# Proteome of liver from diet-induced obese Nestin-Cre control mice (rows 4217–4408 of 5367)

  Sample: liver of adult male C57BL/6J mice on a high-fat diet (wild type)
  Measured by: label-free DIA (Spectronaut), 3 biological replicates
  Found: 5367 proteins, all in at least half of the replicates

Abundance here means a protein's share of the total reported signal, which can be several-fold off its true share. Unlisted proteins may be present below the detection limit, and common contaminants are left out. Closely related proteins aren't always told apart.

{"rank": 4217, "gene name": "Ppfibp2", "protein id": "O35711", "name": "Liprin-beta-2", "amount (ppm)": 5.9}
{"rank": 4218, "gene name": "Gpcpd1", "protein id": "Q8C0L9", "name": "Glycerophosphocholine phosphodiesterase GPCPD1", "amount (ppm)": 5.9}
{"rank": 4219, "gene name": "Ano10", "protein id": "Q8BH79", "name": "Anoctamin-10", "amount (ppm)": 5.9}
{"rank": 4220, "gene name": "Slc22a26", "protein id": "E9Q6M5", "name": "Isoform of Q91WJ2, MFS domain-containing protein", "amount (ppm)": 5.9}
{"rank": 4221, "gene name": "Bag5", "protein id": "Q8CI32", "name": "BAG family molecular chaperone regulator 5", "amount (ppm)": 5.8}
{"rank": 4222, "gene name": "Tmem68", "protein id": "Q9D850", "name": "DGAT1/2-independent enzyme synthesizing storage lipids", "amount (ppm)": 5.8}
{"rank": 4223, "gene name": "Cav2", "protein id": "Q9WVC3", "name": "Caveolin-2", "amount (ppm)": 5.8}
{"rank": 4224, "gene name": "Smchd1", "protein id": "Q6P5D8", "name": "Structural maintenance of chromosomes flexible hinge domain-containing protein 1", "amount (ppm)": 5.8}
{"rank": 4225, "gene name": "Bud31", "protein id": "Q6PGH1", "name": "Protein BUD31 homolog", "amount (ppm)": 5.8}
{"rank": 4226, "gene name": "Cnnm2", "protein id": "Q3TWN3", "name": "Metal transporter CNNM2", "amount (ppm)": 5.8}
{"rank": 4227, "gene name": "Ppil2", "protein id": "Q9D787", "name": "RING-type E3 ubiquitin-protein ligase PPIL2", "amount (ppm)": 5.8}
{"rank": 4228, "gene name": "N4bp2l1", "protein id": "Q3V2Q8", "name": "NEDD4-binding protein 2-like 1", "amount (ppm)": 5.8}
{"rank": 4229, "gene name": "Alg9", "protein id": "Q8VDI9", "name": "Alpha-1,2-mannosyltransferase ALG9", "amount (ppm)": 5.8}
{"rank": 4230, "gene name": "Nck1", "protein id": "Q99M51", "name": "SH2/SH3 adapter protein Nck1", "amount (ppm)": 5.8}
{"rank": 4231, "gene name": "Gnl1", "protein id": "P36916", "name": "Guanine nucleotide-binding protein-like 1", "amount (ppm)": 5.8}
{"rank": 4232, "gene name": "Cd82", "protein id": "P40237", "name": "CD82 antigen", "amount (ppm)": 5.8}
{"rank": 4233, "gene name": "Fuom", "protein id": "Q8R2K1", "name": "Fucose mutarotase", "amount (ppm)": 5.8}
{"rank": 4234, "gene name": "Nufip2", "protein id": "Q5F2E7", "name": "FMR1-interacting protein NUFIP2", "amount (ppm)": 5.8}
{"rank": 4235, "gene name": "Vcam1", "protein id": "P29533", "name": "Vascular cell adhesion protein 1", "amount (ppm)": 5.8}
{"rank": 4236, "gene name": "Ptk2b", "protein id": "Q9QVP9", "name": "Protein-tyrosine kinase 2-beta", "amount (ppm)": 5.8}
{"rank": 4237, "gene name": "Aamp", "protein id": "J3QN89", "name": "WD_REPEATS_REGION domain-containing protein", "amount (ppm)": 5.8}
{"rank": 4238, "gene name": "Rnmt", "protein id": "Q9D0L8", "name": "mRNA cap guanine-N(7) methyltransferase", "amount (ppm)": 5.8}
{"rank": 4239, "gene name": "Ppfia3", "protein id": "P60469", "name": "Liprin-alpha-3", "amount (ppm)": 5.8}
{"rank": 4240, "gene name": "Ptpn21", "protein id": "Q62136", "name": "Tyrosine-protein phosphatase non-receptor type 21", "amount (ppm)": 5.8}
{"rank": 4241, "gene name": "Ppp1r11", "protein id": "Q8K1L5", "name": "E3 ubiquitin-protein ligase PPP1R11", "amount (ppm)": 5.7}
{"rank": 4242, "gene name": "Lyn", "protein id": "P25911", "name": "Tyrosine-protein kinase Lyn", "amount (ppm)": 5.7}
{"rank": 4243, "gene name": "Nr1i3", "protein id": "O35627", "name": "Nuclear receptor subfamily 1 group I member 3", "amount (ppm)": 5.7}
{"rank": 4244, "gene name": "Lig3", "protein id": "P97386", "name": "DNA ligase 3", "amount (ppm)": 5.7}
{"rank": 4245, "gene name": "Ppih", "protein id": "Q9D868", "name": "Peptidyl-prolyl cis-trans isomerase H", "amount (ppm)": 5.7}
{"rank": 4246, "gene name": "Rin3", "protein id": "P59729", "name": "Ras and Rab interactor 3", "amount (ppm)": 5.7}
{"rank": 4247, "gene name": "Mthfd1l", "protein id": "Q3V3R1", "name": "Monofunctional C1-tetrahydrofolate synthase, mitochondrial", "amount (ppm)": 5.7}
{"rank": 4248, "gene name": "Faim", "protein id": "Q9WUD8", "name": "Fas apoptotic inhibitory molecule 1", "amount (ppm)": 5.7}
{"rank": 4249, "gene name": "Tsc22d2", "protein id": "E9Q7M2", "name": "TSC22 domain family protein 2", "amount (ppm)": 5.7}
{"rank": 4250, "gene name": "Alg13", "protein id": "Q9D8C3", "name": "UDP-N-acetylglucosamine transferase subunit ALG13", "amount (ppm)": 5.7}
{"rank": 4251, "gene name": "Adcy9", "protein id": "P51830", "name": "Adenylate cyclase type 9", "amount (ppm)": 5.7}
{"rank": 4252, "gene name": "Rrm1", "protein id": "P07742", "name": "Ribonucleoside-diphosphate reductase large subunit", "amount (ppm)": 5.7}
{"rank": 4253, "gene name": "Gtf3c3", "protein id": "Q3TMP1", "name": "General transcription factor IIIC, polypeptide 3", "amount (ppm)": 5.7}
{"rank": 4254, "gene name": "Ubxn4", "protein id": "Q8VCH8", "name": "UBX domain-containing protein 4", "amount (ppm)": 5.7}
{"rank": 4255, "gene name": "Ankhd1", "protein id": "E9PUR0", "name": "ANK_REP_REGION domain-containing protein", "amount (ppm)": 5.7}
{"rank": 4256, "gene name": "Stard4", "protein id": "D3YW24", "name": "Isoform of Q99JV5, StAR-related lipid transfer protein 4", "amount (ppm)": 5.7}
{"rank": 4257, "gene name": "Kifbp", "protein id": "Q6ZPU9", "name": "KIF-binding protein", "amount (ppm)": 5.7}
{"rank": 4258, "gene name": "Dennd1a", "protein id": "Q8K382", "name": "DENN domain-containing protein 1A", "amount (ppm)": 5.7}
{"rank": 4259, "gene name": "Eif4e2", "protein id": "Q8BMB3", "name": "Eukaryotic translation initiation factor 4E type 2", "amount (ppm)": 5.7}
{"rank": 4260, "gene name": "Slc4a1ap", "protein id": "E9PX68", "name": "FHA domain-containing protein", "amount (ppm)": 5.6}
{"rank": 4261, "gene name": "Cyp2u1", "protein id": "Q9CX98", "name": "Cytochrome P450 2U1", "amount (ppm)": 5.6}
{"rank": 4262, "gene name": "Kif1a", "protein id": "A0A087WQE8", "name": "Isoform of P33173, Kinesin-like protein KIF1A", "amount (ppm)": 5.6}
{"rank": 4263, "gene name": "Rrp12", "protein id": "Q6P5B0", "name": "RRP12-like protein", "amount (ppm)": 5.6}
{"rank": 4264, "gene name": "Pus7", "protein id": "Q91VU7", "name": "Pseudouridylate synthase 7 homolog", "amount (ppm)": 5.6}
{"rank": 4265, "gene name": "Rbm6", "protein id": "S4R1W5", "name": "RNA-binding motif protein 6", "amount (ppm)": 5.6}
{"rank": 4266, "gene name": "Actl6b", "protein id": "Q99MR0", "name": "Actin-like protein 6B", "amount (ppm)": 5.6}
{"rank": 4267, "gene name": "Wdr18", "protein id": "Q4VBE8", "name": "WD repeat-containing protein 18", "amount (ppm)": 5.6}
{"rank": 4268, "gene name": "Smg1", "protein id": "Q8BKX6", "name": "Serine/threonine-protein kinase SMG1", "amount (ppm)": 5.6}
{"rank": 4269, "gene name": "Chmp2a", "protein id": "Q9DB34", "name": "Charged multivesicular body protein 2a", "amount (ppm)": 5.6}
{"rank": 4270, "gene name": "Tmem106b", "protein id": "Q80X71", "name": "Transmembrane protein 106B", "amount (ppm)": 5.6}
{"rank": 4271, "gene name": "Anapc1", "protein id": "P53995", "name": "Anaphase-promoting complex subunit 1", "amount (ppm)": 5.6}
{"rank": 4272, "gene name": "Slc12a4", "protein id": "Q9JIS8", "name": "Solute carrier family 12 member 4", "amount (ppm)": 5.5}
{"rank": 4273, "gene name": "Cpne2", "protein id": "P59108", "name": "Copine-2", "amount (ppm)": 5.5}
{"rank": 4274, "gene name": "Kpna6", "protein id": "O35345", "name": "Importin subunit alpha-7", "amount (ppm)": 5.5}
{"rank": 4275, "gene name": "Mark3", "protein id": "Q03141", "name": "MAP/microtubule affinity-regulating kinase 3", "amount (ppm)": 5.5}
{"rank": 4276, "gene name": "Kif1c", "protein id": "O35071", "name": "Kinesin-like protein KIF1C", "amount (ppm)": 5.5}
{"rank": 4277, "gene name": "Shroom1", "protein id": "Q5SX79", "name": "Protein Shroom1", "amount (ppm)": 5.5}
{"rank": 4278, "gene name": "Mid1ip1", "protein id": "Q9CQ20", "name": "Mid1-interacting protein 1", "amount (ppm)": 5.5}
{"rank": 4279, "gene name": "Atp8a1", "protein id": "P70704", "name": "Phospholipid-transporting ATPase IA", "amount (ppm)": 5.5}
{"rank": 4280, "gene name": "Ppfia1", "protein id": "B2RXQ2", "name": "Ppfia1 protein", "amount (ppm)": 5.5}
{"rank": 4281, "gene name": "Top1", "protein id": "Q04750", "name": "DNA topoisomerase 1", "amount (ppm)": 5.5}
{"rank": 4282, "gene name": "Top3b", "protein id": "Q9Z321", "name": "DNA topoisomerase 3-beta-1", "amount (ppm)": 5.5}
{"rank": 4283, "gene name": "Aars2", "protein id": "Q14CH7", "name": "Alanine--tRNA ligase, mitochondrial", "amount (ppm)": 5.5}
{"rank": 4284, "gene name": "Pgam5", "protein id": "Q8BX10", "name": "Serine/threonine-protein phosphatase PGAM5, mitochondrial", "amount (ppm)": 5.5}
{"rank": 4285, "gene name": "Bfar", "protein id": "Q8R079", "name": "Bifunctional apoptosis regulator", "amount (ppm)": 5.5}
{"rank": 4286, "gene name": "Evi5", "protein id": "P97366", "name": "Ecotropic viral integration site 5 protein", "amount (ppm)": 5.5}
{"rank": 4287, "gene name": "Pofut1", "protein id": "Q91ZW2", "name": "GDP-fucose protein O-fucosyltransferase 1", "amount (ppm)": 5.5}
{"rank": 4288, "gene name": "Rimoc1", "protein id": "Q8BR90", "name": "RAB7A-interacting MON1-CCZ1 complex subunit 1", "amount (ppm)": 5.5}
{"rank": 4289, "gene name": "Rcn2", "protein id": "Q8BP92", "name": "Reticulocalbin-2", "amount (ppm)": 5.5}
{"rank": 4290, "gene name": "Oga", "protein id": "Q9EQQ9", "name": "Protein O-GlcNAcase", "amount (ppm)": 5.5}
{"rank": 4291, "gene name": "Fnbp1", "protein id": "Q80TY0", "name": "Formin-binding protein 1", "amount (ppm)": 5.5}
{"rank": 4292, "gene name": "Wwp1", "protein id": "Q8BZZ3", "name": "NEDD4-like E3 ubiquitin-protein ligase WWP1", "amount (ppm)": 5.5}
{"rank": 4293, "gene name": "Tfip11", "protein id": "Q9ERA6", "name": "Tuftelin-interacting protein 11", "amount (ppm)": 5.5}
{"rank": 4294, "gene name": "Vma22", "protein id": "Q8VE99", "name": "Vacuolar ATPase assembly protein VMA22", "amount (ppm)": 5.4}
{"rank": 4295, "gene name": "Thoc6", "protein id": "Q5U4D9", "name": "THO complex subunit 6 homolog", "amount (ppm)": 5.4}
{"rank": 4296, "gene name": "Kidins220", "protein id": "A0A1Y7VME9", "name": "Isoform of E9Q9B7, ANK_REP_REGION domain-containing protein", "amount (ppm)": 5.4}
{"rank": 4297, "gene name": "Ppl", "protein id": "Q9R269", "name": "Periplakin", "amount (ppm)": 5.4}
{"rank": 4298, "gene name": "Akap10", "protein id": "O88845", "name": "A-kinase anchor protein 10, mitochondrial", "amount (ppm)": 5.4}
{"rank": 4299, "gene name": "Zc3h18", "protein id": "Q0P678", "name": "Zinc finger CCCH domain-containing protein 18", "amount (ppm)": 5.4}
{"rank": 4300, "gene name": "Sesn1", "protein id": "P58006", "name": "Sestrin-1", "amount (ppm)": 5.4}
{"rank": 4301, "gene name": "Fam120c", "protein id": "Q8C3F2", "name": "Constitutive coactivator of PPAR-gamma-like protein 2", "amount (ppm)": 5.4}
{"rank": 4302, "gene name": "Stk11", "protein id": "Q9WTK7", "name": "Serine/threonine-protein kinase STK11", "amount (ppm)": 5.4}
{"rank": 4303, "gene name": "Ppp1r13b", "protein id": "Q62415", "name": "Apoptosis-stimulating of p53 protein 1", "amount (ppm)": 5.4}
{"rank": 4304, "gene name": "Ppp1r12c", "protein id": "F6XWD4", "name": "Isoform of Q3UMT1, ANK_REP_REGION domain-containing protein", "amount (ppm)": 5.4}
{"rank": 4305, "gene name": "Rps6kc1", "protein id": "Q8BLK9", "name": "Ribosomal protein S6 kinase delta-1", "amount (ppm)": 5.4}
{"rank": 4306, "gene name": "Ctc1", "protein id": "Q5SUQ9", "name": "CST complex subunit CTC1", "amount (ppm)": 5.3}
{"rank": 4307, "gene name": "Stx8", "protein id": "O88983", "name": "Syntaxin-8", "amount (ppm)": 5.3}
{"rank": 4308, "gene name": "Sumf1", "protein id": "Q8R0F3", "name": "Formylglycine-generating enzyme", "amount (ppm)": 5.3}
{"rank": 4309, "gene name": "Gemin6", "protein id": "Q9CX53", "name": "Gem-associated protein 6", "amount (ppm)": 5.3}
{"rank": 4310, "gene name": "S1pr1", "protein id": "O08530", "name": "Sphingosine 1-phosphate receptor 1", "amount (ppm)": 5.3}
{"rank": 4311, "gene name": "Irf2bp2", "protein id": "E9Q1P8", "name": "Interferon regulatory factor 2-binding protein 2", "amount (ppm)": 5.3}
{"rank": 4312, "gene name": "Grk6", "protein id": "O70293", "name": "G protein-coupled receptor kinase 6", "amount (ppm)": 5.3}
{"rank": 4313, "gene name": "Tat", "protein id": "Q8QZR1", "name": "Tyrosine aminotransferase", "amount (ppm)": 5.3}
{"rank": 4314, "gene name": "Vps16", "protein id": "Q920Q4", "name": "Vacuolar protein sorting-associated protein 16 homolog", "amount (ppm)": 5.3}
{"rank": 4315, "gene name": "B3glct", "protein id": "Q8BHT6", "name": "Beta-1,3-glucosyltransferase", "amount (ppm)": 5.3}
{"rank": 4316, "gene name": "Cpeb4", "protein id": "Q7TN98", "name": "Cytoplasmic polyadenylation element-binding protein 4", "amount (ppm)": 5.3}
{"rank": 4317, "gene name": "Rap1gds1", "protein id": "E9Q912", "name": "Rap1 GTPase-GDP dissociation stimulator 1", "amount (ppm)": 5.3}
{"rank": 4318, "gene name": "Pdcl", "protein id": "Q9DBX2", "name": "Phosducin-like protein", "amount (ppm)": 5.3}
{"rank": 4319, "gene name": "Plcg2", "protein id": "Q8CIH5", "name": "1-phosphatidylinositol 4,5-bisphosphate phosphodiesterase gamma-2", "amount (ppm)": 5.2}
{"rank": 4320, "gene name": "Enpp3", "protein id": "Q6DYE8", "name": "Ectonucleotide pyrophosphatase/phosphodiesterase family member 3", "amount (ppm)": 5.2}
{"rank": 4321, "gene name": "Nol11", "protein id": "Q8BJW5", "name": "Nucleolar protein 11", "amount (ppm)": 5.2}
{"rank": 4322, "gene name": "Wdfy3", "protein id": "Q6VNB8", "name": "WD repeat and FYVE domain-containing protein 3", "amount (ppm)": 5.2}
{"rank": 4323, "gene name": "Dis3l", "protein id": "Q8C0S1", "name": "DIS3-like exonuclease 1", "amount (ppm)": 5.2}
{"rank": 4324, "gene name": "Nap1l4", "protein id": "Q78ZA7", "name": "Nucleosome assembly protein 1-like 4", "amount (ppm)": 5.2}
{"rank": 4325, "gene name": "Pakap", "protein id": "F7AA26", "name": "Isoform of O54931, AKAP2_C domain-containing protein", "amount (ppm)": 5.2}
{"rank": 4326, "gene name": "Fbxo21", "protein id": "Q8VDH1", "name": "F-box only protein 21", "amount (ppm)": 5.2}
{"rank": 4327, "gene name": "Nol8", "protein id": "Q3UHX0", "name": "Nucleolar protein 8", "amount (ppm)": 5.2}
{"rank": 4328, "gene name": "Txnrd3", "protein id": "Q99MD6", "name": "Thioredoxin reductase 3", "amount (ppm)": 5.2}
{"rank": 4329, "gene name": "Patj", "protein id": "Q63ZW7", "name": "InaD-like protein", "amount (ppm)": 5.2}
{"rank": 4330, "gene name": "Pspc1", "protein id": "Q8R326", "name": "Paraspeckle component 1", "amount (ppm)": 5.2}
{"rank": 4331, "gene name": "Tbc1d2b", "protein id": "Q3U0J8", "name": "TBC1 domain family member 2B", "amount (ppm)": 5.2}
{"rank": 4332, "gene name": "Sms", "protein id": "P97355", "name": "Spermine synthase", "amount (ppm)": 5.2}
{"rank": 4333, "gene name": "Dmxl1", "protein id": "Q6PNC0", "name": "DmX-like protein 1", "amount (ppm)": 5.2}
{"rank": 4334, "gene name": "Dock5", "protein id": "B2RY04", "name": "Dedicator of cytokinesis protein 5", "amount (ppm)": 5.2}
{"rank": 4335, "gene name": "Dclk2", "protein id": "Q6PGN3", "name": "Serine/threonine-protein kinase DCLK2", "amount (ppm)": 5.2}
{"rank": 4336, "gene name": "Mrps26", "protein id": "Q80ZS3", "name": "Small ribosomal subunit protein mS26", "amount (ppm)": 5.2}
{"rank": 4337, "gene name": "Cacul1", "protein id": "Q8R0X2", "name": "CDK2-associated and cullin domain-containing protein 1", "amount (ppm)": 5.2}
{"rank": 4338, "gene name": "Elp4", "protein id": "Q9ER73", "name": "Elongator complex protein 4", "amount (ppm)": 5.1}
{"rank": 4339, "gene name": "Inpp5b", "protein id": "Q8K337", "name": "Type II inositol 1,4,5-trisphosphate 5-phosphatase", "amount (ppm)": 5.1}
{"rank": 4340, "gene name": "Fam107b", "protein id": "Q3TGF2", "name": "Protein FAM107B", "amount (ppm)": 5.1}
{"rank": 4341, "gene name": "Retreg3", "protein id": "Q9CQV4", "name": "Reticulophagy regulator 3", "amount (ppm)": 5.1}
{"rank": 4342, "gene name": "Naa16", "protein id": "Q9DBB4", "name": "N-alpha-acetyltransferase 16, NatA auxiliary subunit", "amount (ppm)": 5.1}
{"rank": 4343, "gene name": "Stk10", "protein id": "O55098", "name": "Serine/threonine-protein kinase 10", "amount (ppm)": 5.1}
{"rank": 4344, "gene name": "Wbp11", "protein id": "Q923D5", "name": "WW domain-binding protein 11", "amount (ppm)": 5.1}
{"rank": 4345, "gene name": "MGI:2385132", "protein id": "Q3TQI7", "name": "Splicing factor C9orf78 homolog", "amount (ppm)": 5.1}
{"rank": 4346, "gene name": "Ggt5", "protein id": "Q9Z2A9", "name": "Glutathione hydrolase 5 proenzyme", "amount (ppm)": 5.1}
{"rank": 4347, "gene name": "Nt5c3b", "protein id": "Q3UFY7", "name": "7-methylguanosine phosphate-specific 5'-nucleotidase", "amount (ppm)": 5.1}
{"rank": 4348, "gene name": "Gigyf1", "protein id": "Q99MR1", "name": "GRB10-interacting GYF protein 1", "amount (ppm)": 5.1}
{"rank": 4349, "gene name": "Ddhd2", "protein id": "Q80Y98", "name": "Triacylglycerol hydrolase DDHD2", "amount (ppm)": 5.1}
{"rank": 4350, "gene name": "Rbfox2", "protein id": "Q8BP71", "name": "RNA binding protein fox-1 homolog 2", "amount (ppm)": 5.1}
{"rank": 4351, "gene name": "Epb41l4b", "protein id": "A2ALK6", "name": "Isoform of Q9JMC8, FERM domain-containing protein", "amount (ppm)": 5.1}
{"rank": 4352, "gene name": "Nrbp2", "protein id": "Q91V36", "name": "Nuclear receptor-binding protein 2", "amount (ppm)": 5.1}
{"rank": 4353, "gene name": "Cdk4", "protein id": "P30285", "name": "Cyclin-dependent kinase 4", "amount (ppm)": 5}
{"rank": 4354, "gene name": "Creld2", "protein id": "Q9CYA0", "name": "Protein disulfide isomerase Creld2", "amount (ppm)": 5}
{"rank": 4355, "gene name": "Osbpl10", "protein id": "S4R1M9", "name": "Oxysterol-binding protein-related protein 10", "amount (ppm)": 5}
{"rank": 4356, "gene name": "Myo1e", "protein id": "E9Q634", "name": "Unconventional myosin-Ie", "amount (ppm)": 5}
{"rank": 4357, "gene name": "Chmp2b", "protein id": "Q8BJF9", "name": "Charged multivesicular body protein 2b", "amount (ppm)": 5}
{"rank": 4358, "gene name": "Gnai3", "protein id": "Q9DC51", "name": "Guanine nucleotide-binding protein G(i) subunit alpha-3", "amount (ppm)": 5}
{"rank": 4359, "gene name": "Ttc7b", "protein id": "E9Q6P5", "name": "Tetratricopeptide repeat protein 7B", "amount (ppm)": 5}
{"rank": 4360, "gene name": "Vps33a", "protein id": "Q9D2N9", "name": "Vacuolar protein sorting-associated protein 33A", "amount (ppm)": 5}
{"rank": 4361, "gene name": "Ccnt2", "protein id": "Q7TQK0", "name": "Cyclin-T2", "amount (ppm)": 5}
{"rank": 4362, "gene name": "Tle3", "protein id": "Q08122", "name": "Transducin-like enhancer protein 3", "amount (ppm)": 5}
{"rank": 4363, "gene name": "Aprt", "protein id": "P08030", "name": "Adenine phosphoribosyltransferase", "amount (ppm)": 5}
{"rank": 4364, "gene name": "Lias", "protein id": "Q99M04", "name": "Lipoyl synthase, mitochondrial", "amount (ppm)": 5}
{"rank": 4365, "gene name": "Ube4b", "protein id": "Q9ES00", "name": "Ubiquitin conjugation factor E4 B", "amount (ppm)": 5}
{"rank": 4366, "gene name": "Csnk1g2", "protein id": "Q8BVP5", "name": "Casein kinase I isoform gamma-2", "amount (ppm)": 5}
{"rank": 4367, "gene name": "Msrb3", "protein id": "Q8BU85", "name": "Methionine-R-sulfoxide reductase B3, mitochondrial", "amount (ppm)": 5}
{"rank": 4368, "gene name": "Agps", "protein id": "Q8C0I1", "name": "Alkyldihydroxyacetonephosphate synthase, peroxisomal", "amount (ppm)": 5}
{"rank": 4369, "gene name": "Plcd1", "protein id": "Q8R3B1", "name": "1-phosphatidylinositol 4,5-bisphosphate phosphodiesterase delta-1", "amount (ppm)": 5}
{"rank": 4370, "gene name": "Znf512", "protein id": "Q69Z99", "name": "Zinc finger protein 512", "amount (ppm)": 5}
{"rank": 4371, "gene name": "Gigyf2", "protein id": "Q6Y7W8", "name": "GRB10-interacting GYF protein 2", "amount (ppm)": 5}
{"rank": 4372, "gene name": "Slc25a51", "protein id": "Q5HZI9", "name": "Mitochondrial nicotinamide adenine dinucleotide transporter SLC25A51", "amount (ppm)": 5}
{"rank": 4373, "gene name": "Trappc6b", "protein id": "Q9D289", "name": "Trafficking protein particle complex subunit 6B", "amount (ppm)": 5}
{"rank": 4374, "gene name": "Cfap20", "protein id": "Q8BTU1", "name": "Cilia- and flagella-associated protein 20", "amount (ppm)": 5}
{"rank": 4375, "gene name": "Coro2b", "protein id": "Q8BH44", "name": "Coronin-2B", "amount (ppm)": 5}
{"rank": 4376, "gene name": "Slain2", "protein id": "Q8CI08", "name": "SLAIN motif-containing protein 2", "amount (ppm)": 5}
{"rank": 4377, "gene name": "Gatb", "protein id": "Q99JT1", "name": "Glutamyl-tRNA(Gln) amidotransferase subunit B, mitochondrial", "amount (ppm)": 4.9}
{"rank": 4378, "gene name": "Tnpo2", "protein id": "E9PV58", "name": "Isoform of Q99LG2, Importin N-terminal domain-containing protein", "amount (ppm)": 4.9}
{"rank": 4379, "gene name": "Syt2", "protein id": "P46097", "name": "Synaptotagmin-2", "amount (ppm)": 4.9}
{"rank": 4380, "gene name": "Exoc6", "protein id": "Q8R313", "name": "Exocyst complex component 6", "amount (ppm)": 4.9}
{"rank": 4381, "gene name": "Anapc4", "protein id": "Q91W96", "name": "Anaphase-promoting complex subunit 4", "amount (ppm)": 4.9}
{"rank": 4382, "gene name": "Cmya5", "protein id": "E9QLJ0", "name": "Isoform of Q70KF4, Cardiomyopathy-associated protein 5", "amount (ppm)": 4.9}
{"rank": 4383, "gene name": "Cnot3", "protein id": "Q8K0V4", "name": "CCR4-NOT transcription complex subunit 3", "amount (ppm)": 4.9}
{"rank": 4384, "gene name": "Nfx1", "protein id": "B1AY10", "name": "Transcriptional repressor NF-X1", "amount (ppm)": 4.9}
{"rank": 4385, "gene name": "Ints7", "protein id": "Q7TQK1", "name": "Integrator complex subunit 7", "amount (ppm)": 4.9}
{"rank": 4386, "gene name": "Vezt", "protein id": "Q3ZK22", "name": "Vezatin", "amount (ppm)": 4.9}
{"rank": 4387, "gene name": "Cdk5rap3", "protein id": "Q99LM2", "name": "CDK5 regulatory subunit-associated protein 3", "amount (ppm)": 4.9}
{"rank": 4388, "gene name": "Afg2a", "protein id": "Q3UMC0", "name": "ATPase family gene 2 protein homolog A", "amount (ppm)": 4.9}
{"rank": 4389, "gene name": "Cfdp1", "protein id": "O88271", "name": "Craniofacial development protein 1", "amount (ppm)": 4.9}
{"rank": 4390, "gene name": "Cpsf7", "protein id": "Q8BTV2", "name": "Cleavage and polyadenylation specificity factor subunit 7", "amount (ppm)": 4.9}
{"rank": 4391, "gene name": "Sympk", "protein id": "Q80X82", "name": "Symplekin", "amount (ppm)": 4.9}
{"rank": 4392, "gene name": "Serhl", "protein id": "Q9EPB5", "name": "Serine hydrolase-like protein", "amount (ppm)": 4.9}
{"rank": 4393, "gene name": "Zfx", "protein id": "P17012", "name": "Zinc finger X-chromosomal protein", "amount (ppm)": 4.9}
{"rank": 4394, "gene name": "Inpp5a", "protein id": "Q7TNC9", "name": "Inositol polyphosphate-5-phosphatase A", "amount (ppm)": 4.9}
{"rank": 4395, "gene name": "Srebf1", "protein id": "Q9WTN3", "name": "Sterol regulatory element-binding protein 1", "amount (ppm)": 4.9}
{"rank": 4396, "gene name": "Srpk2", "protein id": "O54781", "name": "SRSF protein kinase 2", "amount (ppm)": 4.9}
{"rank": 4397, "gene name": "Tbl3", "protein id": "Q8C4J7", "name": "Transducin beta-like protein 3", "amount (ppm)": 4.9}
{"rank": 4398, "gene name": "Smndc1", "protein id": "Q8BGT7", "name": "Survival of motor neuron-related-splicing factor 30", "amount (ppm)": 4.8}
{"rank": 4399, "gene name": "Nup43", "protein id": "P59235", "name": "Nucleoporin Nup43", "amount (ppm)": 4.8}
{"rank": 4400, "gene name": "Depdc5", "protein id": "P61460", "name": "GATOR1 complex protein DEPDC5", "amount (ppm)": 4.8}
{"rank": 4401, "gene name": "Nmi", "protein id": "O35309", "name": "N-myc-interactor", "amount (ppm)": 4.8}
{"rank": 4402, "gene name": "Elmo1", "protein id": "Q8BPU7", "name": "Engulfment and cell motility protein 1", "amount (ppm)": 4.8}
{"rank": 4403, "gene name": "Diaph2", "protein id": "O70566", "name": "Protein diaphanous homolog 2", "amount (ppm)": 4.8}
{"rank": 4404, "gene name": "Rpa2", "protein id": "Q62193", "name": "Replication protein A 32 kDa subunit", "amount (ppm)": 4.8}
{"rank": 4405, "gene name": "Glrx2", "protein id": "Q923X4", "name": "Glutaredoxin-2, mitochondrial", "amount (ppm)": 4.8}
{"rank": 4406, "gene name": "Dock6", "protein id": "Q8VDR9", "name": "Dedicator of cytokinesis protein 6", "amount (ppm)": 4.8}
{"rank": 4407, "gene name": "Parp10", "protein id": "Q8CIE4", "name": "Protein mono-ADP-ribosyltransferase PARP10", "amount (ppm)": 4.8}
{"rank": 4408, "gene name": "Ipo9", "protein id": "Q91YE6", "name": "Importin-9", "amount (ppm)": 4.8}